FLRT3 (Fibronectin leucine rich transmembrane protein 3), Chlorocebus sabaeus

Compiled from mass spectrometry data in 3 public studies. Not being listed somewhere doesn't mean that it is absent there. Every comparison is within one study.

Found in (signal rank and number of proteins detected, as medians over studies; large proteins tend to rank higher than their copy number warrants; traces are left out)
  Vero E6 cells (Chlorocebus sabaeus with Severe acute respiratory syndrome coronavirus 2)  #2300 of 5200 (2 studies, 1900 to 2700)
  Vero E6 cells  #2300 of 5100 (2 studies, 1300 to 3400)
  COS-7 cells  #3300 of 7900 (1 study)

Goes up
  Vero E6 African green monkey kidney cells | SARS-CoV-2 infection (24 h) vs mock | 1.3× (n=3)